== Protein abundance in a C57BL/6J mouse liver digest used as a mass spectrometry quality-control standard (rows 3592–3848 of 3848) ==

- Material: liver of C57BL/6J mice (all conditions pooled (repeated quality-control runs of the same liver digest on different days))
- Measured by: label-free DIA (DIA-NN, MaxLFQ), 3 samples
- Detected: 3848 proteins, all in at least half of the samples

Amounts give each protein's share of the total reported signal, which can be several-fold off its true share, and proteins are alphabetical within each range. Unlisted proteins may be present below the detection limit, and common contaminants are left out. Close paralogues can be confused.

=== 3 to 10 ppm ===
- Aaas Aladin
- Akap8 A-kinase anchor protein 8
- Arhgef7 Rho guanine nucleotide exchange factor 7
- Atp7b Copper-transporting ATPase 2
- B4gat1 Beta-1,4-glucuronyltransferase 1
- Basp1 Brain acid soluble protein 1
- Bcam Basal cell adhesion molecule
- Bop1 Ribosome biogenesis protein BOP1
- Brap BRCA1-associated protein
- Capn7 Calpain-7
- Carnmt1 Carnosine N-methyltransferase
- Cemip2 Cell surface hyaluronidase
- Chid1 Chitinase domain-containing protein 1
- Chmp7 Charged multivesicular body protein 7
- Cnot10 CCR4-NOT transcription complex subunit 10
- Cog4 Conserved oligomeric Golgi complex subunit 4
- Cog6 Conserved oligomeric Golgi complex subunit 6
- Col6a5 Collagen alpha-5(VI) chain
- Cops7b COP9 signalosome complex subunit 7b
- Copz2 Coatomer subunit zeta-2
- Cradd Death domain-containing protein CRADD
- Ctps2 CTP synthase 2
- Cwc22 Pre-mRNA-splicing factor CWC22 homolog
- Cyb5d2 Neuferricin
- Ddx18 ATP-dependent RNA helicase DDX18
- Dhx29 ATP-dependent RNA helicase DHX29
- Diaph2 Protein diaphanous homolog 2
- Dnajc5 DnaJ homolog subfamily C member 5
- Dpep1 Dipeptidase 1
- Eif2b1 Translation initiation factor eIF2B subunit alpha
- Eipr1 EARP and GARP complex-interacting protein 1
- Enpp3 Ectonucleotide pyrophosphatase/phosphodiesterase family member 3
- Epg5 Ectopic P granules protein 5 homolog
- F12 Coagulation factor XII
- Fam25a Protein FAM25A
- Focad Focadhesin
- Galnt2 Polypeptide N-acetylgalactosaminyltransferase 2
- Ganc Neutral alpha-glucosidase C
- Gca Grancalcin
- Gnpat Dihydroxyacetone phosphate acyltransferase
- Gprc5c G-protein coupled receptor family C group 5 member C
- Gpx7 Glutathione peroxidase 7
- Gripap1 GRIP1-associated protein 1
- Grk2 Beta-adrenergic receptor kinase 1
- Gtpbp4 GTP-binding protein 4
- Ifit1 Antiviral innate immune response effector IFIT1
- Ikbkb Inhibitor of nuclear factor kappa-B kinase subunit beta
- Il6st Interleukin-6 receptor subunit beta
- Jmjd6 Bifunctional arginine demethylase and lysyl-hydroxylase JMJD6
- Klc1 Kinesin light chain 1
- Kpna4 Importin subunit alpha-3
- Lrrc8a Volume-regulated anion channel subunit LRRC8A
- Map2k6 Dual specificity mitogen-activated protein kinase kinase 6
- Mark2 Serine/threonine-protein kinase MARK2
- Mfap1a/Mfap1b Microfibrillar-associated protein 1A
- Minpp1 Multiple inositol polyphosphate phosphatase 1
- Mlx Max-like protein X
- Mms19 MMS19 nucleotide excision repair protein homolog
- Mphosph10 U3 small nucleolar ribonucleoprotein protein MPP10
- Naa16 N-alpha-acetyltransferase 16, NatA auxiliary subunit
- Ndrg3 Protein NDRG3
- Nectin1 Nectin-1
- Nelfe Negative elongation factor E
- Pdcd2 Programmed cell death protein 2
- Pde4c 3',5'-cyclic-AMP phosphodiesterase 4C
- Pds5a Sister chromatid cohesion protein PDS5 homolog A
- Pecam1 Platelet endothelial cell adhesion molecule
- Phka1 Phosphorylase b kinase regulatory subunit alpha, skeletal muscle isoform
- Pip4p1 Type 1 phosphatidylinositol 4,5-bisphosphate 4-phosphatase
- Pnpla7 Patatin-like phospholipase domain-containing protein 7
- Polr2e DNA-directed RNA polymerases I, II, and III subunit RPABC1
- Ppp1r10 Serine/threonine-protein phosphatase 1 regulatory subunit 10
- Ppp1r12c Protein phosphatase 1 regulatory subunit 12C
- Ppp2r5c Serine/threonine-protein phosphatase 2A 56 kDa regulatory subunit gamma isoform
- Prp4k Serine/threonine-protein kinase PRP4 homolog
- Psmg3 Proteasome assembly chaperone 3
- Ptgis Prostacyclin synthase
- Q8C3W1 Uncharacterized protein C1orf198 homolog
- Raf1 RAF proto-oncogene serine/threonine-protein kinase
- Ralb Ras-related protein Ral-B
- Rpa1 Replication protein A 70 kDa DNA-binding subunit
- Rpf2 Ribosome production factor 2 homolog
- Rptor Regulatory-associated protein of mTOR
- Samd9l Sterile alpha motif domain-containing protein 9-like
- Sart1 U4/U6.U5 tri-snRNP-associated protein 1
- Sbno1 Protein strawberry notch homolog 1
- Scaf8 SR-related and CTD-associated factor 8
- Scrib Protein scribble homolog
- Sh3bp2 SH3 domain-binding protein 2
- Sin3a Paired amphipathic helix protein Sin3a
- Skt Sickle tail protein
- Slc35d1 Nucleotide sugar transporter SLC35D1
- Slc7a6os Probable RNA polymerase II nuclear localization protein SLC7A6OS
- Stat6 Signal transducer and transcription activator 6
- Stk3 Serine/threonine-protein kinase 3
- Sun2 SUN domain-containing protein 2
- Szrd1 SUZ RNA-binding domain-containing
- Tfb1m Dimethyladenosine transferase 1, mitochondrial
- Tmprss6 Transmembrane protease serine 6
- Tox4 TOX high mobility group box family member 4
- Tpcn1 Two pore calcium channel protein 1
- Txnrd3 Thioredoxin reductase 3
- Tymp Thymidine phosphorylase
- Ube3c Ubiquitin-protein ligase E3C
- Ubqln4 Ubiquilin-4
- Uqcc1 Ubiquinol-cytochrome c reductase complex assembly factor 1
- Vps11 Vacuolar protein sorting-associated protein 11 homolog
- Vps35l VPS35 endosomal protein-sorting factor-like
- Vps8 Vacuolar protein sorting-associated protein 8 homolog
- Wdr5 WD repeat-containing protein 5
- Wdr74 WD repeat-containing protein 74
- Wdtc1 WD and tetratricopeptide repeats protein 1

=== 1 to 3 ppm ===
- Aak1 AP2-associated protein kinase 1
- Abcc9 ATP-binding cassette sub-family C member 9
- Abcd4 Lysosomal cobalamin transporter ABCD4
- Abhd10 Palmitoyl-protein thioesterase ABHD10, mitochondrial
- Agps Alkyldihydroxyacetonephosphate synthase, peroxisomal
- Akap12 A-kinase anchor protein 12
- Akap9 A-kinase anchor protein 9
- Ankrd28 Serine/threonine-protein phosphatase 6 regulatory ankyrin repeat subunit A
- Arap1 Arf-GAP with Rho-GAP domain, ANK repeat and PH domain-containing protein 1
- Arglu1 Arginine and glutamate-rich protein 1
- Arhgap18 Rho GTPase-activating protein 18
- Arl2 ADP-ribosylation factor-like protein 2
- Armc8 Armadillo repeat-containing protein 8
- Atp2b4 Plasma membrane calcium-transporting ATPase 4
- Atp8b1 Phospholipid-transporting ATPase IC
- Atrx Transcriptional regulator ATRX
- Atxn3 Ataxin-3
- Bcas3 BCAS3 microtubule associated cell migration factor
- Bcr Breakpoint cluster region protein
- Bltp3b Bridge-like lipid transfer protein family member 3B
- Bnip3l BCL2/adenovirus E1B 19 kDa protein-interacting protein 3-like
- C1rl Complement C1r subcomponent-like protein
- Cdc40 Pre-mRNA-processing factor 17
- Cdc73 Parafibromin
- Cdkn1b Cyclin-dependent kinase inhibitor 1B
- Chuk Inhibitor of nuclear factor kappa-B kinase subunit alpha
- Cog1 Conserved oligomeric Golgi complex subunit 1
- Cog7 Conserved oligomeric Golgi complex subunit 7
- Cpn1 Carboxypeptidase N catalytic chain
- Csrp1 Cysteine and glycine-rich protein 1
- Cstf2 Cleavage stimulation factor subunit 2
- Ddx27 Probable ATP-dependent RNA helicase DDX27
- Ddx50 ATP-dependent RNA helicase DDX50
- Dennd1a DENN domain-containing protein 1A
- Dhx58 ATP-dependent RNA helicase DHX58
- Dnajc10 DnaJ homolog subfamily C member 10
- Dock1 Dedicator of cytokinesis protein 1
- Dock4 Dedicator of cytokinesis protein 4
- Dock7 Dedicator of cytokinesis protein 7
- Dus3l tRNA-dihydrouridine(47) synthase [NAD(P)(+)]-like
- Eepd1 Endonuclease/exonuclease/phosphatase family domain-containing protein 1
- Eif4g3 Eukaryotic translation initiation factor 4 gamma 3
- Eml3 Echinoderm microtubule-associated protein-like 3
- Erlec1 Endoplasmic reticulum lectin 1
- Exoc1 Exocyst complex component 1
- Fbxo4 F-box only protein 4
- Fhod1 FH1/FH2 domain-containing protein 1
- Gatad2b Transcriptional repressor p66-beta
- Gbp3 Guanylate-binding protein 3
- Glipr2 Golgi-associated plant pathogenesis-related protein 1
- Gls Glutaminase kidney isoform, mitochondrial
- Golga1 Golgin subfamily A member 1
- Gpcpd1 Glycerophosphocholine phosphodiesterase GPCPD1
- Heatr6 HEAT repeat-containing protein 6
- Hook1 Protein Hook homolog 1
- Hspa12a Heat shock 70 kDa protein 12A
- Htt Huntingtin
- Ifi211 Interferon-activable protein 211
- Impa2 Inositol monophosphatase 2
- IntS13 Integrator complex subunit 13
- Irf6 Interferon regulatory factor 6
- Itga3 Integrin alpha-3
- Itga9 Integrin alpha-9
- Itih3 Inter-alpha-trypsin inhibitor heavy chain H3
- Kiaa1671 Uncharacterized protein KIAA1671
- Kif1b Kinesin-like protein KIF1B
- Larp7 La-related protein 7
- Lias Lipoyl synthase, mitochondrial
- Lyar Cell growth-regulating nucleolar protein
- Mad1l1 Mitotic spindle assembly checkpoint protein MAD1
- Maea E3 ubiquitin-protein transferase MAEA
- Map1s Microtubule-associated protein 1S
- Metap1d Methionine aminopeptidase 1D, mitochondrial
- Mrpl20 Large ribosomal subunit protein bL20m
- Msh2 DNA mismatch repair protein Msh2
- Mul1 Mitochondrial ubiquitin ligase activator of NFKB 1
- Nat10 RNA cytidine acetyltransferase
- Nckipsd NCK-interacting protein with SH3 domain
- Nelfb Negative elongation factor B
- Nudt16l1 Tudor-interacting repair regulator protein
- Nup107 Nuclear pore complex protein Nup107
- Pacs1 Phosphofurin acidic cluster sorting protein 1
- Pawr PRKC apoptosis WT1 regulator protein
- Pgap1 GPI inositol-deacylase
- Phaf1 Phagosome assembly factor 1
- Pik3cb Phosphatidylinositol 4,5-bisphosphate 3-kinase catalytic subunit beta isoform
- Plekho2 Pleckstrin homology domain-containing family O member 2
- Polr2g DNA-directed RNA polymerase II subunit RPB7
- Prkd3 Serine/threonine-protein kinase D3
- Prrc2a Protein PRRC2A
- Pum1 Pumilio homolog 1
- Pusl1 tRNA pseudouridine synthase-like 1
- Rassf8 Ras association domain-containing protein 8
- Rbm28 RNA-binding protein 28
- Relch RAB11-binding protein RELCH
- Rfc3 Replication factor C subunit 3
- Rin3 Ras and Rab interactor 3
- Rnf40 E3 ubiquitin-protein ligase BRE1B
- Rpap3 RNA polymerase II-associated protein 3
- Sash1 SAM and SH3 domain-containing protein 1
- Sdhaf4 Succinate dehydrogenase assembly factor 4, mitochondrial
- Serpina6 Corticosteroid-binding globulin
- Sfr1 Swi5-dependent recombination DNA repair protein 1 homolog
- Shroom1 Protein Shroom1
- Slc38a10 Solute carrier family 38 member 10
- Slfn5 Schlafen family member 5
- Smchd1 Structural maintenance of chromosomes flexible hinge domain-containing protein 1
- Sptb Spectrin beta chain, erythrocytic
- Srgap2 SLIT-ROBO Rho GTPase-activating protein 2
- Stxbp1 Syntaxin-binding protein 1
- Supt6h Transcription elongation factor SPT6
- Sypl1 Synaptophysin-like protein 1
- Tars3 Threonine--tRNA ligase 2, cytoplasmic
- Tbcd Tubulin-specific chaperone D
- Tbck TBC domain-containing protein kinase-like protein
- Tbl3 Transducin beta-like protein 3
- Tex10 Testis-expressed protein 10
- Tex2 Testis-expressed protein 2
- Tmem106b Transmembrane protein 106B
- Tmem176b Transmembrane protein 176B
- Tmem62 Transmembrane protein 62
- Tnpo2 Transportin-2
- Tprg1l Tumor protein p63-regulated gene 1-like protein
- Trim56 E3 ubiquitin-protein ligase TRIM56
- Triobp TRIO and F-actin-binding protein
- Trmt1l tRNA (guanine(27)-N(2))-dimethyltransferase
- Tut7 Terminal uridylyltransferase 7
- Ubac1 Ubiquitin-associated domain-containing protein 1
- Ube2o (E3-independent) E2 ubiquitin-conjugating enzyme UBE2O
- Ubr3 E3 ubiquitin-protein ligase UBR3
- Wdr18 WD repeat-containing protein 18
- Wnk1 Serine/threonine-protein kinase WNK1
- Yrdc Threonylcarbamoyl-AMP synthase
- Ythdc2 3'-5' RNA helicase YTHDC2
- Zcchc8 Zinc finger CCHC domain-containing protein 8
- Znf638 Zinc finger protein 638
- Zw10 Centromere/kinetochore protein zw10 homolog

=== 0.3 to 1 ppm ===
- Becn1 Beclin-1
- Bola3 BolA-like protein 3
- Ints7 Integrator complex subunit 7
- Pik3c2a Phosphatidylinositol 4-phosphate 3-kinase C2 domain-containing subunit alpha
- Psmd10 26S proteasome non-ATPase regulatory subunit 10
- Rab11fip1 Rab11 family-interacting protein 1
- Rbm19 Probable RNA-binding protein 19
- Virma Protein virilizer homolog